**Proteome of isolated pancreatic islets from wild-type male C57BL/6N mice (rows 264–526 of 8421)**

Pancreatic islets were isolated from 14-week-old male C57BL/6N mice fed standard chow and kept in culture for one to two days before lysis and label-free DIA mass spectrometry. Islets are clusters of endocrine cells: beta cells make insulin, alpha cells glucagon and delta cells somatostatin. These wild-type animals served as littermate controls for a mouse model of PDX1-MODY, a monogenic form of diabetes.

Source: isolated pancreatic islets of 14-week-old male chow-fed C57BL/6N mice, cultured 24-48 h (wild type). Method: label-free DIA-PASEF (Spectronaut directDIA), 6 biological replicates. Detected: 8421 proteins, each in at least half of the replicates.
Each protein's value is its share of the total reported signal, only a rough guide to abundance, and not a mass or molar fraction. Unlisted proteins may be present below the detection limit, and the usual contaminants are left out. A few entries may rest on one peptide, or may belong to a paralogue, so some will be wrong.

rank	gene name	protein	share (%)	found in
264	H2ax	Histone H2AX	0.072	6/6
265	Erlin2	Erlin-2	0.072	6/6
266	Arhgap1	Rho GTPase-activating protein 1	0.072	6/6
267	Pycr2	Pyrroline-5-carboxylate reductase 2	0.072	6/6
268	Prdx2	Peroxiredoxin-2	0.072	6/6
269	Ran	GTP-binding nuclear protein Ran	0.071	6/6
270	Psmb1	Proteasome subunit beta type-1	0.071	6/6
271	Serpinc1	Antithrombin-III	0.071	6/6
272	Rcn2	Reticulocalbin-2	0.071	6/6
273	Psme1	Proteasome activator complex subunit 1	0.071	6/6
274	Napa	Alpha-soluble NSF attachment protein	0.071	6/6
275	Cct2	T-complex protein 1 subunit beta	0.071	6/6
276	Cs	Citrate synthase, mitochondrial	0.071	6/6
277	Sec61g	Protein transport protein Sec61 subunit gamma	0.071	6/6
278	Rrbp1	Ribosome-binding protein 1	0.071	6/6
279	Atp6v0a1	V-type proton ATPase 116 kDa subunit a 1	0.07	6/6
280	Immt	MICOS complex subunit Mic60	0.07	6/6
281	Cox7c	Cytochrome c oxidase subunit 7C, mitochondrial	0.07	6/6
282	Srsf1	Serine/arginine-rich splicing factor 1	0.07	6/6
283	Flnb	Filamin-B	0.07	6/6
284	Ywhag	14-3-3 protein gamma	0.07	6/6
285	Sytl4	Synaptotagmin-like protein 4	0.07	6/6
286	Pgls	6-phosphogluconolactonase	0.07	6/6
287	Cox17	Cytochrome c oxidase copper chaperone	0.07	6/6
288	Dlst	Dihydrolipoyllysine-residue succinyltransferase component of 2-oxoglutarate dehydrogenase complex, mitochondrial	0.07	6/6
289	Cox5b	Cytochrome c oxidase subunit 5B, mitochondrial	0.07	6/6
290	Acaa2	3-ketoacyl-CoA thiolase, mitochondrial	0.07	6/6
291	Lasp1	LIM and SH3 domain protein 1	0.069	6/6
292	Uqcrc2	Cytochrome b-c1 complex subunit 2, mitochondrial	0.069	6/6
293	Syp	Synaptophysin	0.069	6/6
294	Cpq	Carboxypeptidase Q	0.069	6/6
295	Iapp	Islet amyloid polypeptide	0.069	6/6
296	Preb	Guanine nucleotide-exchange factor SEC12	0.069	6/6
297	Isoc1	Isochorismatase domain-containing protein 1	0.069	6/6
298	Glud1	Glutamate dehydrogenase 1, mitochondrial	0.069	6/6
299	Sdha	Succinate dehydrogenase [ubiquinone] flavoprotein subunit, mitochondrial	0.069	6/6
300	Nap1l1	Nucleosome assembly protein 1-like 1	0.068	6/6
301	Sec61b	Protein transport protein Sec61 subunit beta	0.068	6/6
302	Rab10	Ras-related protein Rab-10	0.067	6/6
303	Irf2bpl	Probable E3 ubiquitin-protein ligase IRF2BPL	0.067	6/6
304	Ndufs4	NADH dehydrogenase [ubiquinone] iron-sulfur protein 4, mitochondrial	0.067	6/6
305	Cst3	Cystatin-C	0.067	6/6
306	Gaa	Lysosomal alpha-glucosidase	0.067	6/6
307	Rpl3	Large ribosomal subunit protein uL3	0.067	6/6
308	Stip1	Stress-induced-phosphoprotein 1	0.067	6/6
309	Uso1	General vesicular transport factor p115	0.067	6/6
310	Ssr4	Translocon-associated protein subunit delta	0.067	6/6
311	Myl6	Myosin light polypeptide 6	0.066	6/6
312	Fkbp4	Peptidyl-prolyl cis-trans isomerase FKBP4	0.066	6/6
313	Pcbp2	Poly(rC)-binding protein 2	0.066	6/6
314	Sec22b	Vesicle-trafficking protein SEC22b	0.066	6/6
315	Akr1b1	Aldo-keto reductase family 1 member B1	0.066	6/6
316	Cct4	T-complex protein 1 subunit delta	0.066	6/6
317	Ddx5	Probable ATP-dependent RNA helicase DDX5	0.066	6/6
318	Pdhb	Pyruvate dehydrogenase E1 component subunit beta, mitochondrial	0.066	6/6
319	Rps16	Small ribosomal subunit protein uS9	0.066	6/6
320	Eif4a2	Eukaryotic initiation factor 4A-II	0.066	6/6
321	Sdhb	Succinate dehydrogenase [ubiquinone] iron-sulfur subunit, mitochondrial	0.066	6/6
322	Aga	N(4)-(beta-N-acetylglucosaminyl)-L-asparaginase	0.066	6/6
323	Sars1	Serine--tRNA ligase, cytoplasmic	0.066	6/6
324	Akr1a1	Aldo-keto reductase family 1 member A1	0.065	6/6
325	Nans	N-acetylneuraminate-9-phosphate synthase	0.065	6/6
326	Atp5mk	ATP synthase F(0) complex subunit k, mitochondrial	0.065	6/6
327	Srp68	Signal recognition particle subunit SRP68	0.065	6/6
328	Bpnt1	3'(2'),5'-bisphosphate nucleotidase 1	0.065	6/6
329	Rps12	Small ribosomal subunit protein eS12	0.065	6/6
330	Hprt1	Hypoxanthine-guanine phosphoribosyltransferase	0.065	6/6
331	Ndufv2	NADH dehydrogenase [ubiquinone] flavoprotein 2, mitochondrial	0.065	6/6
332	Fkbp11	Peptidyl-prolyl cis-trans isomerase FKBP11	0.064	6/6
333	Stxbp1	Syntaxin-binding protein 1	0.064	6/6
334	Pgm1	Phosphoglucomutase-1	0.064	6/6
335	Lmnb2	Lamin-B2	0.063	6/6
336	Copb1	Coatomer subunit beta	0.063	6/6
337	Asah1	Acid ceramidase	0.063	6/6
338	Eef1d	Elongation factor 1-delta	0.063	6/6
339	Cfl1	Cofilin-1	0.063	6/6
340	A2m	Alpha-2-macroglobulin-P	0.063	6/6
341	Ndufb4	NADH dehydrogenase [ubiquinone] 1 beta subcomplex subunit 4	0.063	6/6
342	Hnrnpdl	Heterogeneous nuclear ribonucleoprotein D-like	0.063	6/6
343	Taldo1	Transaldolase	0.062	6/6
344	Vil1	Villin-1	0.062	6/6
345	Pcbd1	Pterin-4-alpha-carbinolamine dehydratase	0.062	6/6
346	Fkbp1a	Peptidyl-prolyl cis-trans isomerase FKBP1A	0.062	6/6
347	Psmd1	26S proteasome non-ATPase regulatory subunit 1	0.062	6/6
348	Copz1	Coatomer subunit zeta-1	0.062	6/6
349	Snd1	Staphylococcal nuclease domain-containing protein 1	0.062	6/6
350	Gstp1	Glutathione S-transferase P 1	0.061	6/6
351	Hspa4	Heat shock 70 kDa protein 4	0.061	6/6
352	Rps13	Small ribosomal subunit protein uS15	0.061	6/6
353	Tmx1	Thioredoxin-related transmembrane protein 1	0.061	6/6
354	Hnrnpa1	Heterogeneous nuclear ribonucleoprotein A1	0.061	6/6
355	Ncl	Nucleolin	0.061	6/6
356	Yeats2	YEATS domain-containing protein 2	0.06	6/6
357	Aldh6a1	Methylmalonate-semialdehyde/malonate-semialdehyde dehydrogenase [acylating], mitochondrial	0.06	6/6
358	Eif4h	Eukaryotic translation initiation factor 4H	0.06	6/6
359	Pfn1	Profilin-1	0.06	6/6
360	Creld2	Protein disulfide isomerase Creld2	0.06	6/6
361	Txndc5	Thioredoxin domain-containing protein 5	0.06	6/6
362	Ndufa12	NADH dehydrogenase [ubiquinone] 1 alpha subcomplex subunit 12	0.059	6/6
363	Adh5	Alcohol dehydrogenase class-3	0.059	6/6
364	Esyt1	Extended synaptotagmin-1	0.059	6/6
365	Scg5	Neuroendocrine protein 7B2	0.059	6/6
366	Glo1	Lactoylglutathione lyase	0.059	6/6
367	Apoo	MICOS complex subunit Mic26	0.059	6/6
368	Rps18	Small ribosomal subunit protein uS13	0.059	6/6
369	Uap1l1	UDP-N-acetylhexosamine pyrophosphorylase-like protein 1	0.059	6/6
370	Sec23b	Protein transport protein Sec23B	0.059	6/6
371	Spcs2	Signal peptidase complex subunit 2	0.059	6/6
372	Ppa1	Inorganic pyrophosphatase	0.059	6/6
373	Rab18	Ras-related protein Rab-18	0.058	6/6
374	Atp6v1c1	V-type proton ATPase subunit C 1	0.058	6/6
375	Fbln1	Fibulin-1	0.058	6/6
376	Cmpk1	UMP-CMP kinase	0.058	6/6
377	Ewsr1	RNA-binding protein EWS	0.058	6/6
378	Atp5pb	ATP synthase peripheral stalk subunit b, mitochondrial	0.058	6/6
379	Mogs	Mannosyl-oligosaccharide glucosidase	0.058	6/6
380	Rpl10a	Large ribosomal subunit protein uL1	0.058	6/6
381	U2af2	Splicing factor U2AF 65 kDa subunit	0.058	6/6
382	Srsf7	Serine/arginine-rich splicing factor 7	0.057	6/6
383	Atp6v1h	V-type proton ATPase subunit H	0.057	6/6
384	Ptprn2	Receptor-type tyrosine-protein phosphatase N2	0.057	6/6
385	Stx7	Syntaxin-7	0.057	6/6
386	Phb1	Prohibitin 1	0.057	6/6
387	Gsn	Gelsolin	0.056	6/6
388	Acadl	Long-chain specific acyl-CoA dehydrogenase, mitochondrial	0.056	6/6
389	Nme1	Nucleoside diphosphate kinase A	0.056	6/6
390	Rap1a	Ras-related protein Rap-1A	0.056	6/6
391	Psma1	Proteasome subunit alpha type-1	0.056	6/6
392	Trim28	Transcription intermediary factor 1-beta	0.056	6/6
393	Ndufa9	NADH dehydrogenase [ubiquinone] 1 alpha subcomplex subunit 9, mitochondrial	0.056	6/6
394	Rpl38	Large ribosomal subunit protein eL38	0.056	6/6
395	Slc3a2	Amino acid transporter heavy chain SLC3A2	0.056	6/6
396	Gfpt1	Glutamine--fructose-6-phosphate aminotransferase [isomerizing] 1	0.055	6/6
397	Cox7a2	Cytochrome c oxidase subunit 7A2, mitochondrial	0.055	6/6
398	Esd	S-formylglutathione hydrolase	0.055	6/6
399	Pgm2	Phosphopentomutase	0.055	6/6
400	Rps4x	Small ribosomal subunit protein eS4	0.055	6/6
401	Fth1	Ferritin heavy chain	0.055	6/6
402	Gns	N-acetylglucosamine-6-sulfatase	0.055	6/6
403	Rpl15	Large ribosomal subunit protein eL15	0.055	6/6
404	Wars1	Tryptophan--tRNA ligase, cytoplasmic	0.054	6/6
405	Lars1	Leucine--tRNA ligase, cytoplasmic	0.054	6/6
406	Psmd2	26S proteasome non-ATPase regulatory subunit 2	0.054	6/6
407	Ppl	Periplakin	0.054	6/6
408	Eif3a	Eukaryotic translation initiation factor 3 subunit A	0.054	6/6
409	Tuba4a	Tubulin alpha-4A chain	0.054	6/6
410	Nsf	Vesicle-fusing ATPase	0.054	6/6
411	Ndufa7	NADH dehydrogenase [ubiquinone] 1 alpha subcomplex subunit 7	0.054	6/6
412	Sqor	Sulfide:quinone oxidoreductase, mitochondrial	0.054	6/6
413	Pccb	Propionyl-CoA carboxylase beta chain, mitochondrial	0.054	6/6
414	Hsd17b12	Very-long-chain 3-oxoacyl-CoA reductase	0.054	6/6
415	Gars1	Glycine--tRNA ligase	0.054	6/6
416	Lmnb1	Lamin-B1	0.054	6/6
417	Dync1h1	Cytoplasmic dynein 1 heavy chain 1	0.054	6/6
418	Ddx1	ATP-dependent RNA helicase DDX1	0.054	6/6
419	Ndufa8	NADH dehydrogenase [ubiquinone] 1 alpha subcomplex subunit 8	0.054	6/6
420	Eif2s2	Eukaryotic translation initiation factor 2 subunit 2	0.054	6/6
421	Slc25a4	ADP/ATP translocase 1	0.053	6/6
422	Ndufs2	NADH dehydrogenase [ubiquinone] iron-sulfur protein 2, mitochondrial	0.053	6/6
423	Erp29	Endoplasmic reticulum resident protein 29	0.053	6/6
424	Ppp1r1a	Protein phosphatase 1 regulatory subunit 1A	0.053	6/6
425	Rab5a	Ras-related protein Rab-5A	0.053	6/6
426	Ndufb3	NADH dehydrogenase [ubiquinone] 1 beta subcomplex subunit 3	0.053	6/6
427	Rpl9	Large ribosomal subunit protein uL6	0.053	6/6
428	Lmna	Prelamin-A/C	0.053	6/6
429	Yars1	Tyrosine--tRNA ligase, cytoplasmic	0.053	6/6
430	Psmb4	Proteasome subunit beta type-4	0.053	6/6
431	Nt5c3a	Cytosolic 5'-nucleotidase 3A	0.052	6/6
432	Hmgn2	Non-histone chromosomal protein HMG-17	0.052	6/6
433	Pafah1b1	Platelet-activating factor acetylhydrolase IB subunit beta	0.052	6/6
434	Pdxdc1	Pyridoxal-dependent decarboxylase domain-containing protein 1	0.052	6/6
435	Sntb1	Beta-1-syntrophin	0.052	6/6
436	Apob	Apolipoprotein B-100	0.052	6/6
437	Rab5c	Ras-related protein Rab-5C	0.052	6/6
438	Psmc2	26S proteasome regulatory subunit 7	0.052	6/6
439	Rpl13a	Large ribosomal subunit protein uL13	0.052	6/6
440	Pdap1	28 kDa heat- and acid-stable phosphoprotein	0.052	6/6
441	Aldh3a2	Aldehyde dehydrogenase family 3 member A2	0.051	6/6
442	Atp5mg	ATP synthase F(0) complex subunit g, mitochondrial	0.051	6/6
443	Naga	Alpha-N-acetylgalactosaminidase	0.051	6/6
444	Mtco2	Cytochrome c oxidase subunit 2	0.051	6/6
445	Vtn	Vitronectin	0.051	6/6
446	Txnrd1	Thioredoxin reductase 1, cytoplasmic	0.051	6/6
447	Psmd3	26S proteasome non-ATPase regulatory subunit 3	0.051	6/6
448	Dnpep	Aspartyl aminopeptidase	0.051	6/6
449	Ddt	D-dopachrome decarboxylase	0.051	6/6
450	Pa2g4	Proliferation-associated protein 2G4	0.051	6/6
451	Eif5a	Eukaryotic translation initiation factor 5A-1	0.05	6/6
452	Rpl10	Large ribosomal subunit protein uL16	0.05	6/6
453	Serpinf1	Pigment epithelium-derived factor	0.05	6/6
454	Chchd3	MICOS complex subunit Mic19	0.05	6/6
455	Akr1c13	Aldo-keto reductase family 1 member C13	0.05	6/6
456	Tspan7	Tetraspanin-7	0.05	6/6
457	Fubp1	Far upstream element-binding protein 1	0.05	6/6
458	Cenpv	Centromere protein V	0.05	6/6
459	Eif3c	Eukaryotic translation initiation factor 3 subunit C	0.049	6/6
460	Scamp1	Secretory carrier-associated membrane protein 1	0.049	6/6
461	Rplp1	Large ribosomal subunit protein P1	0.049	6/6
462	Ctsa	Lysosomal protective protein	0.049	6/6
463	Tmem109	Voltage-gated monoatomic cation channel TMEM109	0.049	6/6
464	Cct7	T-complex protein 1 subunit eta	0.049	6/6
465	Syncrip	Heterogeneous nuclear ribonucleoprotein Q	0.049	6/6
466	Gsr	Glutathione reductase, mitochondrial	0.049	6/6
467	Cd63	CD63 antigen	0.049	6/6
468	Rpl19	Large ribosomal subunit protein eL19	0.049	6/6
469	Cpt2	Carnitine O-palmitoyltransferase 2, mitochondrial	0.048	6/6
470	Lamp1	Lysosome-associated membrane glycoprotein 1	0.048	6/6
471	Eif3i	Eukaryotic translation initiation factor 3 subunit I	0.048	6/6
472	Hspa1l	Heat shock 70 kDa protein 1-like	0.048	6/6
473	Aldh2	Aldehyde dehydrogenase, mitochondrial	0.048	6/6
474	Clu	Clusterin	0.048	6/6
475	Ctrb1	Chymotrypsinogen B	0.048	6/6
476	Eprs1	Bifunctional glutamate/proline--tRNA ligase	0.048	6/6
477	Pcbp1	Poly(rC)-binding protein 1	0.048	6/6
478	Psmc3	26S proteasome regulatory subunit 6A	0.048	6/6
479	Ndufb5	NADH dehydrogenase [ubiquinone] 1 beta subcomplex subunit 5, mitochondrial	0.047	6/6
480	Anp32e	Acidic leucine-rich nuclear phosphoprotein 32 family member E	0.047	6/6
481	Rhbdf2	Inactive rhomboid protein 2	0.047	5/6
482	Ero1a	ERO1-like protein alpha	0.047	6/6
483	Impa1	Inositol monophosphatase 1	0.047	6/6
484	Ywhah	14-3-3 protein eta	0.047	6/6
485	Kars1	Lysine--tRNA ligase	0.047	6/6
486	Atl3	Atlastin-3	0.047	6/6
487	Arf4	ADP-ribosylation factor 4	0.047	6/6
488	Prl7c1	Prolactin-7C1	0.047	6/6
489	Tmed2	Transmembrane emp24 domain-containing protein 2	0.047	6/6
490	Plcb1	1-phosphatidylinositol 4,5-bisphosphate phosphodiesterase beta-1	0.047	6/6
491	Gpd2	Glycerol-3-phosphate dehydrogenase, mitochondrial	0.047	6/6
492	Dnajb11	DnaJ homolog subfamily B member 11	0.047	6/6
493	Dctn2	Dynactin subunit 2	0.047	6/6
494	Rpl24	Large ribosomal subunit protein eL24	0.046	6/6
495	Ubqln2	Ubiquilin-2	0.046	6/6
496	Sec13	Protein SEC13 homolog	0.046	6/6
497	Rtn3	Reticulon-3	0.046	6/6
498	Cad	Multifunctional protein CAD	0.046	6/6
499	Rpl6	Large ribosomal subunit protein eL6	0.046	6/6
500	Por	NADPH--cytochrome P450 reductase	0.046	6/6
501	Fam151a	Protein FAM151A	0.046	6/6
502	Stx3	Syntaxin-3	0.046	6/6
503	Mrpl12	Large ribosomal subunit protein bL12m	0.046	6/6
504	Cct5	T-complex protein 1 subunit epsilon	0.046	6/6
505	Hdlbp	Vigilin	0.046	6/6
506	Lta4h	Leukotriene A-4 hydrolase	0.046	6/6
507	Cct6a	T-complex protein 1 subunit zeta	0.046	6/6
508	Slc25a1	Tricarboxylate transport protein, mitochondrial	0.046	6/6
509	Hp1bp3	Heterochromatin protein 1-binding protein 3	0.046	6/6
510	Gnb4	Guanine nucleotide-binding protein subunit beta-4	0.046	6/6
511	Arl3	ADP-ribosylation factor-like protein 3	0.046	6/6
512	Ptpa	Serine/threonine-protein phosphatase 2A activator	0.046	6/6
513	Rpl17	Large ribosomal subunit protein uL22	0.046	6/6
514	Txnl1	Thioredoxin-like protein 1	0.045	6/6
515	Deup1	Deuterosome assembly protein 1	0.045	6/6
516	Eif3b	Eukaryotic translation initiation factor 3 subunit B	0.045	6/6
517	Rps15	Small ribosomal subunit protein uS19	0.045	6/6
518	Rpl22	Large ribosomal subunit protein eL22	0.045	6/6
519	Pfdn6	Prefoldin subunit 6	0.045	6/6
520	Cisd1	CDGSH iron-sulfur domain-containing protein 1	0.044	6/6
521	Atp6v1g1	V-type proton ATPase subunit G 1	0.044	6/6
522	Apmap	Adipocyte plasma membrane-associated protein	0.044	6/6
523	Nsfl1c	NSFL1 cofactor p47	0.044	6/6
524	Gatd3	Glutamine amidotransferase-like class 1 domain-containing protein 3, mitochondrial	0.044	6/6
525	Vapa	Vesicle-associated membrane protein-associated protein A	0.044	6/6
526	Vars1	Valine--tRNA ligase	0.044	6/6